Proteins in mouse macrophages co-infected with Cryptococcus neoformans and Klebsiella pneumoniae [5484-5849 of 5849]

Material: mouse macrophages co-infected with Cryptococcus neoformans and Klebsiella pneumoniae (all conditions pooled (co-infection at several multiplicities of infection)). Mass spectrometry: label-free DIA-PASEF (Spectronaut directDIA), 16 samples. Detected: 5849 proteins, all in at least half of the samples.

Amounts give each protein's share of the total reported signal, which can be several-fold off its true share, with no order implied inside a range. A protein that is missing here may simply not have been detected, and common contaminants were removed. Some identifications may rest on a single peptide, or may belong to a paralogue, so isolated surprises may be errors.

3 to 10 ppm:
ATP-binding cassette sub-family C member 5 (Abcc5); Arf-GAP with dual PH domain-containing protein 2 (Adap2); 1-acyl-sn-glycerol-3-phosphate acyltransferase beta (Agpat2); UDP-N-acetylglucosamine transferase subunit ALG13 (Alg13); Ankyrin repeat and LEM domain-containing protein 2 (Ankle2); Serine/threonine-protein phosphatase 6 regulatory ankyrin repeat subunit A (Ankrd28); AP-4 complex subunit epsilon-1 (Ap4e1); ADP-ribosylation factor-like protein 4C (Arl4c); Aurora kinase A (Aurka).
Beta-1,4-galactosyltransferase 7 (B4galt7); Protein BANP (Banp); Bcl-2-like protein 13 (Bcl2l13); RecQ-like DNA helicase BLM (Blm); Golgi-resident adenosine 3',5'-bisphosphate 3'-phosphatase (Bpnt2); Calmodulin-regulated spectrin-associated protein 1 (Camsap1); Coiled-coil domain-containing protein 134 (Ccdc134); Centrosomal protein of 78 kDa (Cep78); Glutamate carboxypeptidase protein, putative (CNA01640) from Cryptococcus neoformans.
Cytoplasm protein, putative (CNA05880) from Cryptococcus neoformans; Tryptophan synthase (CNA06290) from Cryptococcus neoformans; 60s ribosomal protein, putative (CNB05510) from Cryptococcus neoformans; proline--tRNA ligase (CNB05640) from Cryptococcus neoformans; fumarate hydratase (CNC01700) from Cryptococcus neoformans; Tubulin beta chain (CNC03260) from Cryptococcus neoformans; Expressed protein (CNC05720) from Cryptococcus neoformans; NADH dehydrogenase (Ubiquinone) flavoprotein 2 (CNC07090) from Cryptococcus neoformans; NAD-specific glutamate dehydrogenase (CND00180) from Cryptococcus neoformans.
NADH dehydrogenase (Ubiquinone), putative (CND01070) from Cryptococcus neoformans; Cytoplasm protein, putative (CND03070) from Cryptococcus neoformans; Fatty-acid synthase complex protein, putative (CNE04370) from Cryptococcus neoformans; Pyrroline-5-carboxylate reductase (CNF00740) from Cryptococcus neoformans; C-1-tetrahydrofolate synthase, cytoplasmic (CNG00590) from Cryptococcus neoformans; ARF GTPase activator, putative (CNH03190) from Cryptococcus neoformans; Serine-type endopeptidase, putative (CNJ00620) from Cryptococcus neoformans; Actin-related protein 2/3 complex subunit 3 (CNJ01950) from Cryptococcus neoformans; Clathrin heavy chain (CNJ03270) from Cryptococcus neoformans.
Protein binding protein, putative (CNK02990) from Cryptococcus neoformans; Chaperone regulator, putative (CNM01120) from Cryptococcus neoformans; Zinc finger CHCC-type domain-containing protein (CNM01400) from Cryptococcus neoformans; Metal transporter CNNM4 (Cnnm4); Copper homeostasis protein cutC homolog (Cutc); Polyprenol dehydrogenase (Dhrsx); Probable ATP-dependent RNA helicase DHX40 (Dhx40); Engulfment and cell motility protein 2 (Elmo2); ER membrane protein complex subunit 10 (Emc10).
General transcription and DNA repair factor IIH helicase subunit XPD (Ercc2); Endoplasmic reticulum-Golgi intermediate compartment protein 3 (Ergic3); Fanconi anemia core complex-associated protein 100 (Faap100); Alanine aminotransferase 1 (Gpt); Glutathione S-transferase theta-3 (Gstt3); Protein HEXIM2 (Hexim2); Inhibitor of nuclear factor kappa-B kinase-interacting protein (Ikbip); Pro-interleukin-16 (Il16); Ubiquitin-like protein ISG15 (Isg15).
Katanin p80 WD40 repeat-containing subunit B1 (Katnb1); LIM domain-containing protein 2 (Limd2); Octanoyl-[acyl-carrier-protein]:protein N-octanoyltransferase LIPT2, mitochondrial (Lipt2); Major outer membrane lipoprotein Lpp (lpp) from Klebsiella pneumoniae; Leucine-rich melanocyte differentiation-associated protein (Lrmda); E3 ubiquitin-protein ligase LRSAM1 (Lrsam1); MARCKS-related protein (Marcksl1); Microtubule-associated serine/threonine-protein kinase 3 (Mast3); Mediator of RNA polymerase II transcription subunit 9 (Med9).
E3 ubiquitin-protein ligase MIB2 (Mib2); Methionine-R-sulfoxide reductase B2, mitochondrial (Msrb2); Microtubule cross-linking factor 2 (Mtcl2); Transcription termination factor 3, mitochondrial (Mterf3); Methenyltetrahydrofolate synthase domain-containing protein (Mthfsd); Nuclear receptor coactivator 2 (Ncoa2); Nuclear receptor coactivator 7 (Ncoa7); Polynucleotide 5'-hydroxyl-kinase NOL9 (Nol9); 2'-5'-oligoadenylate synthase 3 (Oas3).
OCIA domain-containing protein 1 (Ociad1); Ubiquitin thioesterase otulin (Otulin); Prolyl 3-hydroxylase 1 (P3h1); Platelet factor 4 (Pf4); PHD finger protein 14 (Phf14); Phosphatidylinositol 4,5-bisphosphate 3-kinase catalytic subunit beta isoform (Pik3cb); DNA-directed RNA polymerase III subunit RPC8 (Polr3h); Uncharacterized protein C19orf47 homolog (Q8R3Y5); Ashwin (Q922M7).
Cell cycle checkpoint protein RAD17 (Rad17); Ras GTPase-activating protein 4 (Rasa4); RNA-binding protein 45 (Rbm45); RCC1-like G exchanging factor-like protein (Rcc1l); CAAX prenyl protease 2 (Rce1); ATP-dependent DNA helicase Q5 (Recql5); Reticulophagy regulator 3 (Retreg3); Protein RUFY3 (Rufy3); Small COPII coat GTPase SAR1A (Sar1a).
Septin-10 (Septin10); SH2B adapter protein 3 (Sh2b3); Protein SHQ1 homolog (Shq1); SKA complex subunit 3 (Ska3); Sodium bicarbonate cotransporter 3 (Slc4a7); Transcription factor Sp2 (Sp2); Signal peptide peptidase-like 2A (Sppl2a); Protein SREK1IP1 (Srek1ip1); Serine/arginine-rich splicing factor 4 (Srsf4).
Syntaxin-3 (Stx3); Transcription factor SPT20 homolog (Supt20h); TBC domain-containing protein kinase-like protein (Tbck); Transmembrane protein 120A (Tmem120a); E3 ubiquitin-protein ligase TM129 (Tmem129); Thiamine pyrophosphokinase 1 (Tpk1); Trafficking protein particle complex subunit 5 (Trappc5); Trafficking protein particle complex subunit 9 (Trappc9); TP53-regulated inhibitor of apoptosis 1 (Triap1).
Tripartite motif-containing protein 16 (Trim16); tRNA (uracil-5-)-methyltransferase homolog B (Trmt2b); TSC22 domain family protein 1 (Tsc22d1); Tetraspanin-14 (Tspan14); Tetratricopeptide repeat protein 21B (Ttc21b); Thioredoxin reductase 3 (Txnrd3); Ubiquitin carboxyl-terminal hydrolase 40 (Usp40); Zinc finger MIZ domain-containing protein 1 (Zmiz1); Zinc finger protein 148 (Znf148).
U2 small nuclear ribonucleoprotein auxiliary factor 35 kDa subunit-related protein 2 (Zrsr2).

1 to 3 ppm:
Ankyrin repeat and BTB/POZ domain-containing protein 1 (Abtb1) from Mus musculus; A disintegrin and metalloproteinase with thrombospondin motifs 1 (Adamts1) from Mus musculus; A-kinase anchor protein 9 (Akap9) from Mus musculus; Ankyrin repeat and MYND domain-containing protein 2 (Ankmy2) from Mus musculus; Anoctamin-6 (Ano6) from Mus musculus; Aprataxin (Aptx) from Mus musculus; Rho GTPase-activating protein 21 (Arhgap21) from Mus musculus; ADP-ribosylation factor-like protein 11 (Arl11) from Mus musculus; Aryl hydrocarbon receptor nuclear translocator (Arnt) from Mus musculus; Ankyrin repeat and SOCS box protein 6 (Asb6) from Mus musculus; Histone chaperone ASF1A (Asf1a) from Mus musculus; Cyclic AMP-dependent transcription factor ATF-6 beta (Atf6b) from Mus musculus; Phospholipid-transporting ATPase 11C (Atp11c) from Mus musculus; ATPase inhibitor, mitochondrial (Atp5if1) from Mus musculus; Renin receptor (Atp6ap2) from Mus musculus; BAR/IMD domain-containing adapter protein 2-like 1 (Baiap2l1) from Mus musculus; D-beta-hydroxybutyrate dehydrogenase, mitochondrial (Bdh1) from Mus musculus; Bridging integrator 3 (Bin3) from Mus musculus; Bridge-like lipid transfer protein family member 3B (Bltp3b) from Mus musculus; Bone morphogenetic protein receptor type-2 (Bmpr2) from Mus musculus; Breast cancer type 1 susceptibility protein homolog (Brca1) from Mus musculus; Carbonic anhydrase 2 (Ca2) from Mus musculus.
CDK2-associated and cullin domain-containing protein 1 (Cacul1) from Mus musculus; Calcium/calmodulin-dependent protein kinase type 1D (Camk1d) from Mus musculus; Cullin-associated NEDD8-dissociated protein 2 (Cand2) from Mus musculus; Soluble calcium-activated nucleotidase 1 (Cant1) from Mus musculus; Coiled-coil domain-containing protein 106 (Ccdc106) from Mus musculus; Coiled-coil domain-containing protein 117 (Ccdc117) from Mus musculus; G2/mitotic-specific cyclin-B1 (Ccnb1) from Mus musculus; Cell division cycle-associated 7-like protein (Cdca7l) from Mus musculus; Centrin-2 (Cetn2) from Mus musculus; Centrin-3 (Cetn3) from Mus musculus; Complement factor B (Cfb) from Mus musculus; Properdin (Cfp) from Mus musculus; Chromosome transmission fidelity protein 8 homolog (Chtf8) from Mus musculus; Cytosolic iron-sulfur assembly component 2B (Ciao2b) from Mus musculus; Expressed protein (CNA01460) from Cryptococcus neoformans; Inosine-5'-monophosphate dehydrogenase (CNA04240) from Cryptococcus neoformans; Isocitrate dehydrogenase [NAD] subunit 2, mitochondrial (CNA04610) from Cryptococcus neoformans; DUF427 domain-containing protein (CNA06900) from Cryptococcus neoformans; E3 ubiquitin ligase complex SCF subunit (CNA08080) from Cryptococcus neoformans; Small nuclear ribonucleoprotein Sm D1 (CNB00200) from Cryptococcus neoformans; Small nuclear ribonucleoprotein Sm D2 (CNB03050) from Cryptococcus neoformans; Expressed protein (CNC02460) from Cryptococcus neoformans.
Peptidyl-prolyl cis-trans isomerase (CNC03250) from Cryptococcus neoformans; Cytoplasm protein, putative (CNC03540) from Cryptococcus neoformans; 40S ribosomal protein S29 (CNC04290) from Cryptococcus neoformans; Importin-95 (CND01160) from Cryptococcus neoformans; RRM domain-containing protein (CND01910) from Cryptococcus neoformans; CCHC-type domain-containing protein (CND03930) from Cryptococcus neoformans; Copper chaperone, putative (CNE01230) from Cryptococcus neoformans; DNA-binding protein hexbp, putative (CNE02090) from Cryptococcus neoformans; Septin, putative (CNE03430) from Cryptococcus neoformans; Eukaryotic peptide chain release factor GTP-binding subunit (CNF01540) from Cryptococcus neoformans; Actin lateral binding protein, putative (CNF02720) from Cryptococcus neoformans; Alpha-1,4 glucan phosphorylase (CNF03530) from Cryptococcus neoformans; Pyruvate dehydrogenase E1 component subunit alpha (CNF04450) from Cryptococcus neoformans; Uncharacterized protein (CNG00530) from Cryptococcus neoformans; Pyruvate dehydrogenase protein x component, mitochondrial, putative (CNG00840) from Cryptococcus neoformans; Uncharacterized protein (CNG01760) from Cryptococcus neoformans; Chaperone, putative (CNG02310) from Cryptococcus neoformans; 12 kDa heat shock protein (Glucose and lipid-regulated protein), putative (CNG04220) from Cryptococcus neoformans; phosphoserine transaminase (CNH00670) from Cryptococcus neoformans; NADP-dependent oxidoreductase domain-containing protein (CNH01730) from Cryptococcus neoformans; DNA-binding protein (CNI00250) from Cryptococcus neoformans; General stress protein FMN-binding split barrel domain-containing protein (CNI01580) from Cryptococcus neoformans.
SCP160 protein, putative (CNI02220) from Cryptococcus neoformans; 26S proteasome regulatory subunit RPN1 (CNJ00130) from Cryptococcus neoformans; Ribosomal protein 22 of the small subunit, putative (CNK02900) from Cryptococcus neoformans; Uncharacterized protein (CNL03960) from Cryptococcus neoformans; Cytochrome c oxidase subunit 4, mitochondrial (CNL04890) from Cryptococcus neoformans; HMG box domain-containing protein (CNL04900) from Cryptococcus neoformans; assimilatory sulfite reductase (NADPH) (CNL05500) from Cryptococcus neoformans; Tubulin beta chain (CNL06670) from Cryptococcus neoformans; Aspartate aminotransferase (CNM00360) from Cryptococcus neoformans; Cytoplasm protein, putative (CNM00850) from Cryptococcus neoformans; leucine--tRNA ligase (CNM01290) from Cryptococcus neoformans; Atypical kinase COQ8B, mitochondrial (Coq8b) from Mus musculus; Histone lysine acetyltransferase CREBBP (Crebbp) from Mus musculus; Peroxisomal carnitine O-octanoyltransferase (Crot) from Mus musculus; Cathepsin F (Ctsf) from Mus musculus; Cytoplasmic FMR1-interacting protein 2 (Cyfip2) from Mus musculus; DENN domain-containing protein 1C (Dennd1c) from Mus musculus; Diacylglycerol kinase eta (Dgkh) from Mus musculus; ATP-dependent RNA helicase DHX58 (Dhx58) from Mus musculus; Disks large homolog 1 (Dlg1) from Mus musculus; Dedicator of cytokinesis protein 4 (Dock4) from Mus musculus; E2F-associated phosphoprotein (Eapp) from Mus musculus.
Ectopic P granules protein 5 homolog (Epg5) from Mus musculus; Epsin-1 (Epn1/Epn3) from Mus musculus; ETS translocation variant 3 (Etv3) from Mus musculus; Protein phosphatase EYA3 (Eya3) from Mus musculus; Protein FAM177A1 (Fam177a1) from Mus musculus; Protein FAM185A (Fam185a) from Mus musculus; Fructose-bisphosphate aldolase (fbaA) from Klebsiella pneumoniae; Bis(5'-adenosyl)-triphosphatase (Fhit) from Mus musculus; Filamin A-interacting protein 1-like (Filip1l) from Mus musculus; GDP-fucose protein O-fucosyltransferase 4 (Fut11) from Mus musculus; Guanidinoacetate N-methyltransferase (Gamt) from Mus musculus; Neutral alpha-glucosidase C (Ganc) from Mus musculus; Geranylgeranyl pyrophosphate synthase (Ggps1) from Mus musculus; Glutathione S-transferase Mu 4 (Gstm4) from Mus musculus; General transcription factor IIH subunit 1 (Gtf2h1) from Mus musculus; Protein deacetylase HDAC6 (Hdac6) from Mus musculus; Heme-binding protein 2 (Hebp2) from Mus musculus; Probable helicase with zinc finger domain (Helz) from Mus musculus; HIG1 domain family member 1A, mitochondrial (Higd1a) from Mus musculus; Intraflagellar transport protein 140 homolog (Ift140) from Mus musculus; Cytokine receptor common subunit gamma (Il2rg) from Mus musculus; SOSS complex subunit C (Inip) from Mus musculus.
T-cell immunomodulatory protein (Itfg1) from Mus musculus; Inositol 1,4,5-trisphosphate-gated calcium channel ITPR2 (Itpr2) from Mus musculus; KAT8 regulatory NSL complex subunit 1 (Kansl1) from Mus musculus; Lysine-specific demethylase 6A (Kdm6a/Uty) from Mus musculus; Kinesin-like protein KIF3B (Kif3b) from Mus musculus; Kelch-like protein 7 (Klhl7) from Mus musculus; Krev interaction trapped protein 1 (Krit1) from Mus musculus; Dolichyl-diphosphooligosaccharide--protein glycosyltransferase subunit KCP2 (Krtcap2) from Mus musculus; Protein lin-54 homolog (Lin54) from Mus musculus; Lysosomal cobalamin transport escort protein LMBD1 (Lmbrd1) from Mus musculus; Lysosomal-trafficking regulator (Lyst) from Mus musculus; Mitogen-activated protein kinase 8 (Mapk8) from Mus musculus; Target of rapamycin complex 2 subunit MAPKAP1 (Mapkap1) from Mus musculus; Mediator of RNA polymerase II transcription subunit 13 (Med13) from Mus musculus; Mediator of RNA polymerase II transcription subunit 22 (Med22) from Mus musculus; Mediator of RNA polymerase II transcription subunit 29 (Med29) from Mus musculus; Menin (Men1) from Mus musculus; Ribosome assembly protein METTL17, mitochondrial (Mettl17) from Mus musculus; rRNA N(6)-adenosine-methyltransferase METTL5 (Mettl5) from Mus musculus; Glutathione S-transferase 3, mitochondrial (Mgst3) from Mus musculus; Target of rapamycin complex subunit LST8 (Mlst8) from Mus musculus; Motile sperm domain-containing protein 1 (Mospd1) from Mus musculus.
Mannose-1-phosphate guanyltransferase (MPG1) from Cryptococcus neoformans; E3 ubiquitin-protein ligase MSL2 (Msl2) from Mus musculus; Condensin-2 complex subunit D3 (Ncapd3) from Mus musculus; NCK-interacting protein with SH3 domain (Nckipsd) from Mus musculus; Nuclear distribution protein nudE homolog 1 (Nde1) from Mus musculus; Nuclear transcription factor Y subunit gamma (Nfyc) from Mus musculus; Nucleolar MIF4G domain-containing protein 1 (Nom1) from Mus musculus; Nurim (Nrm) from Mus musculus; Protein FAN (Nsmaf) from Mus musculus; NTF2-related export protein 1 (Nxt1) from Mus musculus; Osteopetrosis-associated transmembrane protein 1 (Ostm1) from Mus musculus; Protein mono-ADP-ribosyltransferase PARP10 (Parp10) from Mus musculus; Peroxisomal membrane protein PEX13 (Pex13) from Mus musculus; Peroxisomal membrane protein PEX16 (Pex16) from Mus musculus; POC1 centriolar protein homolog A (Poc1a) from Mus musculus; DNA-directed RNA polymerase III subunit RPC7-like (Polr3gl) from Mus musculus; E3 ubiquitin-protein ligase PPP1R11 (Ppp1r11) from Mus musculus; PR domain zinc finger protein 10 (Prdm10) from Mus musculus; Phosphatidylserine synthase 1 (Ptdss1) from Mus musculus; Probable peptidyl-tRNA hydrolase (Ptrh1) from Mus musculus; tRNA pseudouridine synthase-like 1 (Pusl1) from Mus musculus; UPF0461 protein C5orf24 homolog (Q80X32) from Mus musculus.
Ras-related protein Rab-23 (Rab23) from Mus musculus; Ras-related protein Rab-2B (Rab2b) from Mus musculus; Roquin-2 (Rc3h2/Rc3h1) from Mus musculus; Retinol dehydrogenase 10 (Rdh10) from Mus musculus; RAB11-binding protein RELCH (Relch) from Mus musculus; Regulator of G-protein signaling 10 (Rgs10) from Mus musculus; Required for meiotic nuclear division protein 1 homolog (Rmnd1) from Mus musculus; Mitochondrial mRNA pseudouridine synthase Rpusd3 (Rpusd3) from Mus musculus; Runt-related transcription factor 2 (Runx2/Runx3) from Mus musculus; Protein S100-A6 (S100a6) from Mus musculus; Protein transport protein SEC23 (SEC23) from Cryptococcus neoformans; Swi5-dependent recombination DNA repair protein 1 homolog (Sfr1) from Mus musculus; Nucleotide exchange factor SIL1 (Sil1) from Mus musculus; Solute carrier family 12 member 6 (Slc12a6) from Mus musculus; Sulfate transporter (Slc26a2) from Mus musculus; Small acidic protein (Smap) from Mus musculus; Ankyrin repeat domain-containing protein SOWAHC (Sowahc) from Mus musculus; Transcription factor Sp1 (Sp1) from Mus musculus; Polyamine aminopropyltransferase (speE) from Klebsiella pneumoniae; Sterol regulatory element-binding protein 2 (Srebf2) from Mus musculus; Protein SSXT (Ss18) from Mus musculus; StAR-related lipid transfer protein 4 (Stard4) from Mus musculus.
Syntaxin-18 (Stx18) from Mus musculus; Inactive C-alpha-formylglycine-generating enzyme 2 (Sumf2) from Mus musculus; Surfeit locus protein 1 (Surf1) from Mus musculus; Synapse-associated protein 1 (Syap1) from Mus musculus; Synaptophysin-like protein 1 (Sypl1) from Mus musculus; Transcription initiation factor TFIID subunit 6 (Taf6) from Mus musculus; TRAF family member-associated NF-kappa-B activator (Tank) from Mus musculus; TBC1 domain family member 10A (Tbc1d10a) from Mus musculus; TBC1 domain family member 2A (Tbc1d2) from Mus musculus; Transcription elongation factor A N-terminal and central domain-containing protein 2 (Tceanc2) from Mus musculus; Transcription factor 12 (Tcf12) from Mus musculus; Transmembrane protein 106B (Tmem106b) from Mus musculus; Tumor protein p63-regulated gene 1-like protein (Tprg1l) from Mus musculus; Taperin (Tprn) from Mus musculus; Triggering receptor expressed on myeloid cells 2 (Trem2) from Mus musculus; Tripartite motif-containing protein 26 (Trim26) from Mus musculus; Tripartite motif-containing protein 3 (Trim3) from Mus musculus; Short transient receptor potential channel 4-associated protein (Trpc4ap) from Mus musculus; tRNA-splicing endonuclease subunit Sen15 (Tsen15) from Mus musculus; Tetraspanin-31 (Tspan31) from Mus musculus; U5 small nuclear ribonucleoprotein TSSC4 (Tssc4) from Mus musculus; Dual specificity protein kinase TTK (Ttk) from Mus musculus.
Twinkle mtDNA helicase (Twnk) from Mus musculus; Ubiquitin carboxyl-terminal hydrolase 46 (Usp46/Usp12) from Mus musculus; Vacuolar protein sorting-associated protein 37A (Vps37a) from Mus musculus; Wee1-like protein kinase (Wee1) from Mus musculus; Zinc finger C2HC domain-containing protein 1A (Zc2hc1a) from Mus musculus; Zinc finger protein 143 (Znf143) from Mus musculus; Zinc finger protein 277 (Znf277) from Mus musculus; Zinc finger protein 280D (Znf280d) from Mus musculus; Outer kinetochore KNL1 complex subunit ZWINT (Zwint) from Mus musculus.

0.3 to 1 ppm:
Apoptosis-enhancing nuclease (Aen); BRISC and BRCA1-A complex member 1 (Babam1); BCL-6 corepressor (Bcor); Biogenesis of lysosome-related organelles complex 1 subunit 2 (Bloc1s2); BCL2/adenovirus E1B 19 kDa protein-interacting protein 2 (Bnip2/Atcay); Cyclin-dependent kinase inhibitor 1B (Cdkn1b); Ribosomal protein L35, putative (CNA07490) from Cryptococcus neoformans; ATPase inhibitor, mitochondrial (CNA07830) from Cryptococcus neoformans; Serine/threonine-protein phosphatase (CNB02030) from Cryptococcus neoformans; Aldo-keto reductase, putative (CND03740) from Cryptococcus neoformans; Manganese/iron superoxide dismutase C-terminal domain-containing protein (CNE01360) from Cryptococcus neoformans; Expressed protein (CNF04400) from Cryptococcus neoformans; 26S proteasome regulatory subunit 7 homolog (CNG03550) from Cryptococcus neoformans; 40S ribosomal protein S26 (CNH01770) from Cryptococcus neoformans; DNA-directed RNA polymerase III subunit RPC9 (Crcp); Dihydropyrimidinase-related protein 1 (Crmp1); Deubiquitinase DESI2 (Desi2).
Ephrin-B2 (Efnb2); ETS domain-containing transcription factor ERF (Erf); FAS-associated death domain protein (Fadd); Protein FAM76A (Fam76a); Histone H3.1 (H3c1); 2-hydroxyacyl-CoA lyase 1 (Hacl1); Hypoxia-inducible factor 1-alpha (Hif1a); Homeobox-containing protein 1 (Hmbox1); BTB/POZ domain-containing adapter for CUL3-mediated RhoA degradation protein 3 (Kctd10); Alpha-mannosidase 2x (Man2a2); ER membrane protein complex subunit 5 (Mmgt1); Myosin phosphatase Rho-interacting protein (Mprip); Large ribosomal subunit protein mL54 (Mrpl54); NADH-ubiquinone oxidoreductase chain 4 (Mtnd4); NADH-ubiquinone oxidoreductase chain 5 (Mtnd5); NADH dehydrogenase [ubiquinone] 1 beta subcomplex subunit 6 (Ndufb6); Dehydrodolichyl diphosphate synthase complex subunit Nus1 (Nus1).
Phosphatidylglycerophosphatase and protein-tyrosine phosphatase 1 (Ptpmt1); Reduced folate transporter (Slc19a1); Sodium/potassium/calcium exchanger 5 (Slc24a5); Transcription termination factor 1 (Ttf1); Ubiquilin-3 (Ubqln3); NEDD4-like E3 ubiquitin-protein ligase WWP2 (Wwp2).

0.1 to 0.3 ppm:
Threonine--tRNA ligase 2, cytoplasmic (Tars3).